== Xenopus tropicalis pdcd6ip (Programmed cell death 6-interacting protein) [Q5XGJ5] ==

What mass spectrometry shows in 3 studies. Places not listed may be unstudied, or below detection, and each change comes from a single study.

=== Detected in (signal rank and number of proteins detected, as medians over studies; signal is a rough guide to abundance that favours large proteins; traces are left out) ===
- embryo	no. 300 of 1900 (1 study)
- toe tip	no. 370 of 2300 (1 study)
- back skin	no. 480 of 2100 (1 study)
- toe tip with claw	no. 700 of 2100 (1 study)

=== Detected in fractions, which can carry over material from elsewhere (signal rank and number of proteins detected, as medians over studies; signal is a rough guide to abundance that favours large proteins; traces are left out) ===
- skin, stratum corneum	no. 140 of 1200 (1 study)

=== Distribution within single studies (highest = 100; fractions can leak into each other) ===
- toe tip 100, back skin 82, toe tip with claw 43

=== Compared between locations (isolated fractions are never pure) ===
- clawed inner toe tips vs back skin — Xenopus tropicalis — 1.8x lower (n=3)